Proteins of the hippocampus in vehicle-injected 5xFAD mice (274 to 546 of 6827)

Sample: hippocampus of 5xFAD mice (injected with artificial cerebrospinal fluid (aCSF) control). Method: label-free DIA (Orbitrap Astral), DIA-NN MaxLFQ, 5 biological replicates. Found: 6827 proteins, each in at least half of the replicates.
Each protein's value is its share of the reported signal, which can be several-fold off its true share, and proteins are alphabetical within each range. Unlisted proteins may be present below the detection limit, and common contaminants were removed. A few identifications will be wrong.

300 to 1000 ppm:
Aars1 – Alanine--tRNA ligase, cytoplasmic
Abracl – Costars family protein ABRACL
Acadm – Medium-chain specific acyl-CoA dehydrogenase, mitochondrial
Acly – ATP-citrate synthase
Acot13 – Acyl-coenzyme A thioesterase 13
Actr2 – Actin-related protein 2
Acyp1 – Acylphosphatase-1
Add1 – Alpha-adducin
Add2 – Beta-adducin
Adh5 – Alcohol dehydrogenase class-3
Adss2 – Adenylosuccinate synthetase isozyme 2
Ahcy – Adenosylhomocysteinase
Ak3 – GTP:AMP phosphotransferase AK3, mitochondrial
Ak4 – Adenylate kinase 4, mitochondrial
Akr1b1 – Aldo-keto reductase family 1 member B1
Aldh1l1 – Cytosolic 10-formyltetrahydrofolate dehydrogenase
Aldh2 – Aldehyde dehydrogenase, mitochondrial
Aldh5a1 – Succinate-semialdehyde dehydrogenase, mitochondrial
Aldh6a1 – Methylmalonate-semialdehyde/malonate-semialdehyde dehydrogenase [acylating], mitochondrial
Anxa3 – Annexin A3
Ap2a2 – AP-2 complex subunit alpha-2
Apmap – Adipocyte plasma membrane-associated protein
Apoa1 – Apolipoprotein A-I
Arl3 – ADP-ribosylation factor-like protein 3
Arl8a – ADP-ribosylation factor-like protein 8A
Arpc4 – Actin-related protein 2/3 complex subunit 4
Arpc5 – Actin-related protein 2/3 complex subunit 5
Asah1 – Acid ceramidase
Aspa – Aspartoacylase
Atox1 – Copper transport protein ATOX1
Atp1b3 – Sodium/potassium-transporting ATPase subunit beta-3
Atp2a2 – Sarcoplasmic/endoplasmic reticulum calcium ATPase 2
Atp5me – ATP synthase F(0) complex subunit e, mitochondrial
Atp6v0a1 – V-type proton ATPase 116 kDa subunit a 1
Atp6v1b2 – V-type proton ATPase subunit B, brain isoform
Atp6v1e1 – V-type proton ATPase subunit E 1
Atp6v1f – V-type proton ATPase subunit F
Atp6v1h – V-type proton ATPase subunit H
Bcas1 – Breast carcinoma-amplified sequence 1 homolog
Bdh1 – D-beta-hydroxybutyrate dehydrogenase, mitochondrial
Bphl – Serine hydrolase BPHL
Bsg – Basigin
Cab39 – Calcium-binding protein 39
Cadm1 – Cell adhesion molecule 1
Cadm4 – Cell adhesion molecule 4
Cadps – Calcium-dependent secretion activator 1
Calb1 – Calbindin
Cand1 – Cullin-associated NEDD8-dissociated protein 1
Canx – Calnexin
Carhsp1 – Calcium-regulated heat stable protein 1
Cct4 – T-complex protein 1 subunit delta
Cct8 – T-complex protein 1 subunit theta
Cd200 – OX-2 membrane glycoprotein
Cd47 – Leukocyte surface antigen CD47
Cd81 – CD81 antigen
Cd82 – CD82 antigen
Cdipt – CDP-diacylglycerol--inositol 3-phosphatidyltransferase
Cend1 – Cell cycle exit and neuronal differentiation protein 1
Clic4 – Chloride intracellular channel protein 4
Cndp2 – Cytosolic non-specific dipeptidase
Coro1a – Coronin-1A
Cox6b1 – Cytochrome c oxidase subunit 6B1
Cplx2 – Complexin-2
Cpne6 – Copine-6
Cryab – Alpha-crystallin B chain
Crym – Ketimine reductase mu-crystallin
Csrp1 – Cysteine and glycine-rich protein 1
Cstb – Cystatin-B
Ctbp1 – C-terminal-binding protein 1
Ctsb – Cathepsin B
Cyb5b – Cytochrome b5 type B
Ddt – D-dopachrome decarboxylase
Decr1 – 2,4-dienoyl-CoA reductase [(3E)-enoyl-CoA-producing], mitochondrial
Dpysl3 – Dihydropyrimidinase-related protein 3
Dpysl4 – Dihydropyrimidinase-related protein 4
Dpysl5 – Dihydropyrimidinase-related protein 5
Dync1h1 – Cytoplasmic dynein 1 heavy chain 1
Dync1li2 – Cytoplasmic dynein 1 light intermediate chain 2
Eef1a1 – Elongation factor 1-alpha 1
Eef1g – Elongation factor 1-gamma
Ehd3 – EH domain-containing protein 3
Eif4h – Eukaryotic translation initiation factor 4H
Ensa – Alpha-endosulfine
Epb41l2 – Band 4.1-like protein 2
Epdr1 – Mammalian ependymin-related protein 1
Ergic3 – Endoplasmic reticulum-Golgi intermediate compartment protein 3
Erp29 – Endoplasmic reticulum resident protein 29
Etfb – Electron transfer flavoprotein subunit beta
Fabp7 – Fatty acid-binding protein, brain
Fah – Fumarylacetoacetase
Fahd2a – Oxaloacetate tautomerase Fahd2a, mitochondrial
Fkbp1a – Peptidyl-prolyl cis-trans isomerase FKBP1A
Fkbp3 – Peptidyl-prolyl cis-trans isomerase FKBP3
Fmnl1 – Formin-like protein 1
Ftl1 – Ferritin light chain 1
Gabarapl2 – Gamma-aminobutyric acid receptor-associated protein-like 2
Gls – Glutaminase kidney isoform, mitochondrial
Gmfb – Glia maturation factor beta
Gna13 – Guanine nucleotide-binding protein subunit alpha-13
Gnaq – Guanine nucleotide-binding protein G(q) subunit alpha
Gpd1 – Glycerol-3-phosphate dehydrogenase [NAD(+)], cytoplasmic
Gpd1l – Glycerol-3-phosphate dehydrogenase 1-like protein
Gprin1 – G protein-regulated inducer of neurite outgrowth 1
Gsr – Glutathione reductase, mitochondrial
Gstp1 – Glutathione S-transferase P 1
Hadh – Hydroxyacyl-coenzyme A dehydrogenase, mitochondrial
Hadha – Trifunctional enzyme subunit alpha, mitochondrial
Hadhb – Trifunctional enzyme subunit beta, mitochondrial
Hdgf – Hepatoma-derived growth factor
Hnrnpd – Heterogeneous nuclear ribonucleoprotein D0
Hras – GTPase HRas
Hsd17b12 – Very-long-chain 3-oxoacyl-CoA reductase
Hsp90b1 – Endoplasmin
Hspa12a – Heat shock 70 kDa protein 12A
Hsph1 – Heat shock protein 105 kDa
Icam5 – Intercellular adhesion molecule 5
Idh1 – Isocitrate dehydrogenase [NADP] cytoplasmic
Idh3b – Isocitrate dehydrogenase
Immt – MICOS complex subunit Mic60
Ivd – Isovaleryl-CoA dehydrogenase, mitochondrial
Jam3 – Junctional adhesion molecule C
Lap3 – Cytosol aminopeptidase
Lasp1 – LIM and SH3 domain protein 1
Letm1 – Mitochondrial proton/calcium exchanger protein
Lgals1 – Galectin-1
Lgalsl – Galectin-related protein
Lin7a – Protein lin-7 homolog A
Lin7c – Protein lin-7 homolog C
Maoa – Amine oxidase [flavin-containing] A
Map1a – Microtubule-associated protein 1A
Map2k1 – Dual specificity mitogen-activated protein kinase kinase 1
Mapk1 – Mitogen-activated protein kinase 1
Mapk3 – Mitogen-activated protein kinase 3
Mapre3 – Microtubule-associated protein RP/EB family member 3
Marcks – Myristoylated alanine-rich C-kinase substrate
Msn – Moesin
Mtatp8 – ATP synthase F(0) complex subunit 8
Mtch2 – Mitochondrial carrier homolog 2
Naxe – NAD(P)H-hydrate epimerase
Ncald – Neurocalcin-delta
Ncam2 – Neural cell adhesion molecule 2
Nceh1 – Neutral cholesterol ester hydrolase 1
Ndrg3 – Protein NDRG3
Ndrg4 – Protein NDRG4
Ndufa2 – NADH dehydrogenase [ubiquinone] 1 alpha subcomplex subunit 2
Ndufa3 – NADH dehydrogenase [ubiquinone] 1 alpha subcomplex subunit 3
Ndufa6 – NADH dehydrogenase [ubiquinone] 1 alpha subcomplex subunit 6
Ndufa7 – NADH dehydrogenase [ubiquinone] 1 alpha subcomplex subunit 7
Ndufa9 – NADH dehydrogenase [ubiquinone] 1 alpha subcomplex subunit 9, mitochondrial
Ndufb4 – NADH dehydrogenase [ubiquinone] 1 beta subcomplex subunit 4
Ndufc2 – NADH dehydrogenase [ubiquinone] 1 subunit C2
Ndufs2 – NADH dehydrogenase [ubiquinone] iron-sulfur protein 2, mitochondrial
Ndufs3 – NADH dehydrogenase [ubiquinone] iron-sulfur protein 3, mitochondrial
Ndufs4 – NADH dehydrogenase [ubiquinone] iron-sulfur protein 4, mitochondrial
Ndufs6 – NADH dehydrogenase [ubiquinone] iron-sulfur protein 6, mitochondrial
Ndufs8 – NADH dehydrogenase [ubiquinone] iron-sulfur protein 8, mitochondrial
Necap1 – Adaptin ear-binding coat-associated protein 1
Omg – Oligodendrocyte-myelin glycoprotein
Oxct1 – Succinyl-CoA:3-ketoacid coenzyme A transferase 1, mitochondrial
Oxr1 – Oxidation resistance protein 1
P4hb – Protein disulfide-isomerase
Pafah1b2 – Platelet-activating factor acetylhydrolase IB subunit alpha2
Pafah1b3 – Platelet-activating factor acetylhydrolase IB subunit alpha1
Palm – Paralemmin-1
Pcbp1 – Poly(rC)-binding protein 1
Pcbp2 – Poly(rC)-binding protein 2
Pcmt1 – Protein-L-isoaspartate(D-aspartate) O-methyltransferase
Pdap1 – 28 kDa heat- and acid-stable phosphoprotein
Pdhb – Pyruvate dehydrogenase E1 component subunit beta, mitochondrial
Pea15 – Astrocytic phosphoprotein PEA-15
Pfkp – ATP-dependent 6-phosphofructokinase, platelet type
Pgp – Glycerol-3-phosphate phosphatase
Pgrmc1 – Membrane-associated progesterone receptor component 1
Phf24 – PHD finger protein 24
Pitpna – Phosphatidylinositol transfer protein alpha isoform
Pllp – Plasmolipin
Pls1 – Plastin-1
Ppib – Peptidyl-prolyl cis-trans isomerase B
Ppid – Peptidyl-prolyl cis-trans isomerase D
Ppp1r7 – Protein phosphatase 1 regulatory subunit 7
Ppp2ca – Serine/threonine-protein phosphatase 2A catalytic subunit alpha isoform
Ppp2r5e – Serine/threonine-protein phosphatase 2A 56 kDa regulatory subunit epsilon isoform
Ppp3cb – Serine/threonine-protein phosphatase 2B catalytic subunit beta isoform
Praf2 – PRA1 family protein 2
Prdx4 – Peroxiredoxin-4
Prxl2a – Peroxiredoxin-like 2A
Psat1 – Phosphoserine aminotransferase
Psma4 – Proteasome subunit alpha type-4
Psma6 – Proteasome subunit alpha type-6
Psma7 – Proteasome subunit alpha type-7
Psmb1 – Proteasome subunit beta type-1
Psmb3 – Proteasome subunit beta type-3
Psmb5 – Proteasome subunit beta type-5
Psme1 – Proteasome activator complex subunit 1
Ptms – Parathymosin
Qki – KH domain-containing RNA-binding protein QKI
Rab11b – Ras-related protein Rab-11B
Rab18 – Ras-related protein Rab-18
Rab1b – Ras-related protein Rab-1B
Rab2a – Ras-related protein Rab-2A
Rab3c – Ras-related protein Rab-3C
Rab5a – Ras-related protein Rab-5A
Rab5c – Ras-related protein Rab-5C
Rab6a – Ras-related protein Rab-6A
Rala – Ras-related protein Ral-A
Rap1gds1 – Rap1 GTPase-GDP dissociation stimulator 1
Rap2b – Ras-related protein Rap-2b
Rida – 2-iminobutanoate/2-iminopropanoate deaminase
Rnpep – Aminopeptidase B
Rps25 – Small ribosomal subunit protein eS25
Rtn1 – Reticulon-1
Rtn3 – Reticulon-3
S100a13 – Protein S100-A13
Sar1b – Small COPII coat GTPase SAR1B
Sdha – Succinate dehydrogenase [ubiquinone] flavoprotein subunit, mitochondrial
Septin3 – Neuronal-specific septin-3
Septin5 – Septin-5
Septin8 – Septin-8
Serpina1b – Alpha-1-antitrypsin 1-2
Sfxn1 – Sideroflexin-1
Sh3bgrl3 – SH3 domain-binding glutamic acid-rich-like protein 3
Sh3glb2 – Endophilin-B2
Skp1 – S-phase kinase-associated protein 1
Slc12a2 – Solute carrier family 12 member 2
Slc16a1 – Monocarboxylate transporter 1
Slc1a4 – Neutral amino acid transporter A
Slc32a1 – Vesicular inhibitory amino acid transporter
Slc6a11 – Sodium- and chloride-dependent GABA transporter 3
Slc8a2 – Sodium/calcium exchanger 2
Snap91 – Clathrin coat assembly protein AP180
Sncg – Gamma-synuclein
Sptan1 – Spectrin alpha chain, non-erythrocytic 1
Srm – Spermidine synthase
St13 – Hsc70-interacting protein
Stx1a – Syntaxin-1A
Sucla2 – Succinate--CoA ligase [ADP-forming] subunit beta, mitochondrial
Sv2b – Synaptic vesicle glycoprotein 2B
Syngr1 – Synaptogyrin-1
Synj1 – Synaptojanin-1
Tagln2 – Transgelin-2
Taldo1 – Transaldolase
Tbcb – Tubulin-folding cofactor B
Tecr – Very-long-chain enoyl-CoA reductase
Tf – Serotransferrin
Them4 – Acyl-coenzyme A thioesterase THEM4
Thy1 – Thy-1 membrane glycoprotein
Timm13 – Mitochondrial import inner membrane translocase subunit Tim13
Tkt – Transketolase
Tmem65 – Transmembrane protein 65
Tom1l2 – TOM1-like protein 2
Tomm34 – Mitochondrial import receptor subunit TOM34
Tomm40 – Mitochondrial import receptor subunit TOM40 homolog
Tomm70 – Mitochondrial import receptor subunit TOM70
Tppp3 – Tubulin polymerization-promoting protein family member 3
Trap1 – Heat shock protein 75 kDa, mitochondrial
Tsn – Translin
Tst – Thiosulfate sulfurtransferase
Tubb2b – Tubulin beta-2B chain
Tubb5 – Tubulin beta-5 chain
Txnl1 – Thioredoxin-like protein 1
Txnrd1 – Thioredoxin reductase 1, cytoplasmic
Ube2i – SUMO-conjugating enzyme UBC9
Ube2l3 – Ubiquitin-conjugating enzyme E2 L3
Ugp2 – UTP--glucose-1-phosphate uridylyltransferase
Usp14 – Ubiquitin carboxyl-terminal hydrolase 14
Usp5 – Ubiquitin carboxyl-terminal hydrolase 5
Vamp2 – Vesicle-associated membrane protein 2
Vapa – Vesicle-associated membrane protein-associated protein A
Vapb – Vesicle-associated membrane protein-associated protein B
Vat1 – Synaptic vesicle membrane protein VAT-1 homolog
Vat1l – Synaptic vesicle membrane protein VAT-1 homolog-like
Wbp2 – WW domain-binding protein 2
Wipf3 – WAS/WASL-interacting protein family member 3